Proteins in an 8-hour Bacillus subtilis NCIB 3610 pellicle biofilm [1-208 of 2497]

Bacillus subtilis NCIB 3610 is an undomesticated strain that forms a floating pellicle biofilm at the air–liquid interface of a standing culture. Whole pellicles were collected 8 hours into biofilm development and boiled in guanidine to extract total cellular protein, which was then digested and measured by label-free mass spectrometry. This is an early stage of pellicle formation.

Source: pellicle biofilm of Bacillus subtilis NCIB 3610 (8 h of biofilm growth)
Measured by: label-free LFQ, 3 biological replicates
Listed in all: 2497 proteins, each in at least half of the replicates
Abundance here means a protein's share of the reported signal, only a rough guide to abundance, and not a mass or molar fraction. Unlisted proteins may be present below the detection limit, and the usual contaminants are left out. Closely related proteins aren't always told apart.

gene name,accession,protein,abundance (ppm)
metE,P80877,5-methyltetrahydropteroyltriglutamate--homocysteine methyltransferase,21000
tuf,P33166,Elongation factor Tu,15000
fusA,P80868,Elongation factor G,12000
hag,P02968,Flagellin,12000
gapA,P09124,Glyceraldehyde-3-phosphate dehydrogenase 1,11000
glnA,P12425,Glutamine synthetase,10000
groEL,P28598,Chaperonin GroEL,8700
cysK,P37887,Cysteine synthase,8400
glpD,P18158,Aerobic glycerol-3-phosphate dehydrogenase,8000
serA,P35136,D-3-phosphoglycerate dehydrogenase,7200
tig,P80698,Trigger factor,7000
eno,P37869,Enolase,7000
sat,O34764,Sulfate adenylyltransferase,6600
aroA,P39912,Protein AroA(G),6600
ilvC,P37253,Ketol-acid reductoisomerase (NADP(+)),6300
gndA,P80859,"6-phosphogluconate dehydrogenase, NADP(+)-dependent, decarboxylating",6300
dnaK,P17820,Chaperone protein DnaK,6200
rpoC,P37871,DNA-directed RNA polymerase subunit beta',6000
atpD,P37809,ATP synthase subunit beta,6000
sucC,P80886,Succinate--CoA ligase [ADP-forming] subunit beta,5900
rpoB,P37870,DNA-directed RNA polymerase subunit beta,5900
pgk,P40924,Phosphoglycerate kinase,5900
rpsC,P21465,Small ribosomal subunit protein uS3,5700
pdhC,P21883,Dihydrolipoyllysine-residue acetyltransferase component of pyruvate dehydrogenase complex,5700
rplL,A7Z0M7,Large ribosomal subunit protein bL12,5700
fbaA,P13243,Probable fructose-bisphosphate aldolase,5600
glyA,P39148,Serine hydroxymethyltransferase,5600
rpsG,A7Z0N3,Small ribosomal subunit protein uS7,5500
ypfD,P38494,Small ribosomal subunit protein bS1 homolog,5500
rpsD,P21466,Small ribosomal subunit protein uS4,5400
pyc,Q9KWU4,Pyruvate carboxylase,5000
tkt,P45694,Transketolase,4900
tsf,P80700,Elongation factor Ts,4800
rplE,P12877,Large ribosomal subunit protein uL5,4700
rpsB,P21464,Small ribosomal subunit protein uS2,4700
odhA,P23129,2-oxoglutarate dehydrogenase E1 component,4600
ilvD,P51785,Dihydroxy-acid dehydratase,4600
rpsE,P21467,Small ribosomal subunit protein uS5,4400
pdhD,P21880,Dihydrolipoyl dehydrogenase,4300
pdhB,P21882,Pyruvate dehydrogenase E1 component subunit beta,4200
rplB,P42919,Large ribosomal subunit protein uL2,4200
guaB,P21879,Inosine-5'-monophosphate dehydrogenase,4200
yxjG,P42318,Uncharacterized protein YxjG,4200
pdxS,P37527,Pyridoxal 5'-phosphate synthase subunit PdxS,4100
odhB,P16263,Dihydrolipoyllysine-residue succinyltransferase component of 2-oxoglutarate dehydrogenase complex,4100
rplA,Q06797,Large ribosomal subunit protein uL1,4100
rplF,P46898,Large ribosomal subunit protein uL6,4100
asd,Q04797,Aspartate-semialdehyde dehydrogenase,3900
clpC,P37571,Negative regulator of genetic competence ClpC/MecB,3900
ackA,P37877,Acetate kinase,3900
ahpC,P80239,Alkyl hydroperoxide reductase C,3800
guaA,P29727,GMP synthase [glutamine-hydrolyzing],3800
atpA,P37808,ATP synthase subunit alpha,3800
pyrAB,P25994,Carbamoyl phosphate synthase pyrimidine-specific large chain,3700
purL,P12042,Phosphoribosylformylglycinamidine synthase subunit PurL,3700
sdhA,P08065,Succinate dehydrogenase flavoprotein subunit,3700
sucD,P80865,Succinate--CoA ligase [ADP-forming] subunit alpha,3600
ppaC,P37487,Manganese-dependent inorganic pyrophosphatase,3600
pdhA,P21881,Pyruvate dehydrogenase E1 component subunit alpha,3600
sodA,P54375,Superoxide dismutase [Mn],3600
purH,P12048,Bifunctional purine biosynthesis protein PurH,3500
rplJ,P42923,Large ribosomal subunit protein uL10,3500
ssuD,P40402,Alkanesulfonate monooxygenase,3500
pgi,P80860,Glucose-6-phosphate isomerase,3400
purB,P12047,Adenylosuccinate lyase,3400
tal,P19669,Transaldolase,3300
oppA,P24141,Oligopeptide-binding protein OppA,3300
appA,P42061,Oligopeptide-binding protein AppA,3300
yjlD,P80861,NADH dehydrogenase-like protein YjlD,3200
aspB,P53001,Aspartate aminotransferase,3100
pyk,P80885,Pyruvate kinase,3100
sufC,P80866,Vegetative protein 296,3100
purA,P29726,Adenylosuccinate synthetase,3000
srfAB,Q04747,Surfactin synthase subunit 2,3000
cmoJ,O34974,N-acetyl-S-alkylcysteine sulfoxide monooxygenase,3000
yitJ,O06745,"Bifunctional homocysteine S-methyltransferase/5,10-methylenetetrahydrofolate reductase",3000
mtnK,O31663,Methylthioribose kinase,2900
metK,P54419,S-adenosylmethionine synthase,2900
rplM,P70974,Large ribosomal subunit protein uL13,2800
gtaB,Q05852,UTP--glucose-1-phosphate uridylyltransferase,2800
hom,P19582,Homoserine dehydrogenase,2800
hbs,P08821,DNA-binding protein HU 1,2800
rplC,P42920,Large ribosomal subunit protein uL3,2800
icd,P39126,Isocitrate dehydrogenase [NADP],2700
rpsF,P21468,Small ribosomal subunit protein bS6,2700
glpK,P18157,Glycerol kinase,2700
argG,O34347,Argininosuccinate synthase,2700
thrC,P04990,Threonine synthase,2700
gpmI,P39773,"2,3-bisphosphoglycerate-independent phosphoglycerate mutase",2600
sufD,O32165,Iron-sulfur cluster assembly protein SufD,2600
mtnD,O31669,Acireductone dioxygenase,2600
tpx,P80864,Thiol peroxidase,2500
rpoA,P20429,DNA-directed RNA polymerase subunit alpha,2500
pnp,P50849,Polyribonucleotide nucleotidyltransferase,2500
gudB,P50735,Cryptic catabolic NAD-specific glutamate dehydrogenase GudB,2500
rpsM,P20282,Small ribosomal subunit protein uS13,2500
prsA,P24327,Foldase protein PrsA,2400
fumC,P07343,Fumarate hydratase class II,2400
rplV,A7Z0P3,Large ribosomal subunit protein uL22,2400
sufB,O32162,Iron-sulfur cluster assembly protein SufB,2400
rplX,A7Z0P9,Large ribosomal subunit protein uL24,2300
aspS,O32038,Aspartate--tRNA(Asp/Asn) ligase,2300
pgcA,P18159,Phosphoglucomutase,2300
yxjH,P42319,Uncharacterized protein YxjH,2300
rplO,P19946,Large ribosomal subunit protein uL15,2300
rpsS,A7Z0P2,Small ribosomal subunit protein uS19,2300
pta,P39646,Phosphate acetyltransferase,2300
zwf,P54547,Glucose-6-phosphate 1-dehydrogenase,2200
ycdA,O34538,Uncharacterized lipoprotein YcdA,2200
tpiA,P27876,Triosephosphate isomerase,2200
katA,P26901,Vegetative catalase,2200
metC,O31632,Cystathionine beta-lyase MetC,2200
rpsL,A7Z0N2,Small ribosomal subunit protein uS12,2200
yfkO,O34475,Putative NAD(P)H nitroreductase YfkO,2200
metI,O31631,Cystathionine gamma-synthase/O-acetylhomoserine (thiol)-lyase,2200
ilvK,P39576,Branched-chain-amino-acid aminotransferase 2,2100
rpsI,P21470,Small ribosomal subunit protein uS9,2100
ileS,Q45477,Isoleucine--tRNA ligase,2100
cmoO,O34846,N-acetyl-S-alkylcysteine monooxygenase,2100
cysC,O34577,Probable adenylyl-sulfate kinase,2100
rpsP,P21474,Small ribosomal subunit protein bS16,2100
rplS,O31742,Large ribosomal subunit protein bL19,2000
leuA,P94565,2-isopropylmalate synthase,2000
greA,P80240,Transcription elongation factor GreA,2000
cshA,P96614,DEAD-box ATP-dependent RNA helicase CshA,1900
rpsK,A7Z0R4,Small ribosomal subunit protein uS11,1900
leuS,P36430,Leucine--tRNA ligase,1900
yumC,O05268,Ferredoxin--NADP reductase 2,1900
pheT,P17922,Phenylalanine--tRNA ligase beta subunit,1900
ilvB,P37251,Acetolactate synthase large subunit,1900
ppiB,P35137,Peptidyl-prolyl cis-trans isomerase B,1900
yfmT,O06478,Benzaldehyde dehydrogenase YfmT,1900
infB,P17889,Translation initiation factor IF-2,1900
metQ,O32167,Methionine-binding lipoprotein MetQ,1900
cspB,P32081,Cold shock protein CspB,1900
yvyD,P28368,Ribosome hibernation promotion factor,1900
gatB,O30509,Aspartyl/glutamyl-tRNA(Asn/Gln) amidotransferase subunit B,1900
rplQ,A7Z0R6,Large ribosomal subunit protein bL17,1900
gsiB,P26907,Glucose starvation-inducible protein B,1900
secA,P28366,Protein translocase subunit SecA,1800
yukE,C0SP85,Protein YukE,1800
srfAA,P27206,Surfactin synthase subunit 1,1800
clpP,P80244,ATP-dependent Clp protease proteolytic subunit,1800
cspD,P51777,Cold shock protein CspD,1800
mdh,P49814,Malate dehydrogenase,1800
aroC,P31104,Chorismate synthase,1800
tcyK,O34852,L-cystine-binding protein TcyK,1800
clpX,P50866,ATP-dependent Clp protease ATP-binding subunit ClpX,1700
artP,P54535,Arginine-binding extracellular protein ArtP,1700
bdhA,O34788,"(R,R)-butanediol dehydrogenase",1700
bipA,O07631,Large ribosomal subunit assembly factor BipA,1700
rnjA,Q45493,Ribonuclease J1,1700
lysS,P37477,Lysine--tRNA ligase,1700
gatA,O06491,Glutamyl-tRNA(Gln) amidotransferase subunit A,1700
cysJ,O32214,Sulfite reductase [NADPH] flavoprotein alpha-component,1700
ftsH,P37476,ATP-dependent zinc metalloprotease FtsH,1700
leuB,P05645,3-isopropylmalate dehydrogenase,1700
cysI,O32213,Sulfite reductase [NADPH] hemoprotein beta-component,1700
asnS,P39772,Asparagine--tRNA ligase,1700
dps,P80879,General stress protein 20U,1700
yvgN,O32210,Glyoxal reductase,1700
rplW,A7Z0P0,Large ribosomal subunit protein uL23,1700
feuA,P40409,Iron-uptake system-binding protein,1700
dhbF,P45745,Dimodular nonribosomal peptide synthase,1700
ptsI,P08838,Phosphoenolpyruvate-protein phosphotransferase,1600
pepF,O31605,Oligopeptidase PepF,1600
upp,P39149,Uracil phosphoribosyltransferase,1600
dapA,Q04796,4-hydroxy-tetrahydrodipicolinate synthase,1600
yjlC,O34633,Uncharacterized protein YjlC,1600
scmK,P54950,N-acetyl-S-(2-succino)cysteine monooxygenase,1600
frr,P81101,Ribosome-recycling factor,1600
yxeM,P54952,Probable amino-acid-binding protein YxeM,1600
luxS,O34667,S-ribosylhomocysteine lyase,1600
qoxA,P34957,Quinol oxidase subunit 2,1600
trxA,P14949,Thioredoxin,1500
purC,P12046,Phosphoribosylaminoimidazole-succinocarboxamide synthase,1500
ftsZ,P17865,Cell division protein FtsZ,1500
metG,P37465,Methionine--tRNA ligase,1500
codY,P39779,Global transcriptional regulator CodY,1500
rplR,P46899,Large ribosomal subunit protein uL18,1500
rplN,P12875,Large ribosomal subunit protein uL14,1500
pyrG,P13242,CTP synthase,1500
cysH,P94498,Adenosine 5'-phosphosulfate reductase 1,1500
rplD,P42921,Large ribosomal subunit protein uL4,1500
dapH,O34981,"2,3,4,5-tetrahydropyridine-2,6-dicarboxylate N-acetyltransferase",1500
mtnA,O31662,Methylthioribose-1-phosphate isomerase,1500
tyrS1,P22326,Tyrosine--tRNA ligase 1,1500
mreB,Q01465,Cell shape-determining protein MreB,1400
yxkC,P94356,Uncharacterized protein YxkC,1400
bioK,P53555,L-Lysine--8-amino-7-oxononanoate transaminase,1400
cah,P94388,Cephalosporin-C deacetylase,1400
rplT,A7Z7H3,Large ribosomal subunit protein bL20,1400
ssuA,P40400,Putative aliphatic sulfonates-binding protein,1400
citB,P09339,Aconitate hydratase A,1400
glyS,P54381,Glycine--tRNA ligase beta subunit,1400
scmP,P54955,N-acetylcysteine deacetylase,1400
groES,A7Z206,Co-chaperonin GroES,1400
yceD,P80875,General stress protein 16U,1400
leuC,P80858,3-isopropylmalate dehydratase large subunit,1400
thrS,P18255,Threonine--tRNA ligase 1,1400
purD,P12039,Phosphoribosylamine--glycine ligase,1400
rpsH,P12879,Small ribosomal subunit protein uS8,1400
ykwC,O34948,Uncharacterized oxidoreductase YkwC,1300
ytxH,P40780,Uncharacterized protein YtxH,1300
yugI,P80870,General stress protein 13,1300
degU,P13800,Transcriptional regulatory protein DegU,1300
pyrC,P25995,Dihydroorotase,1300
ytsJ,O34962,Bifunctional malic/malolactic enzyme,1300

The most abundant proteins are translation factors (EF-Tu, EF-G), glycolytic enzymes, chaperones and amino acid biosynthesis enzymes, with sulfur assimilation and methionine synthesis (MetE, CysK, Sat) prominent. Flagellin ranks among the top proteins, consistent with many motile cells at this early stage.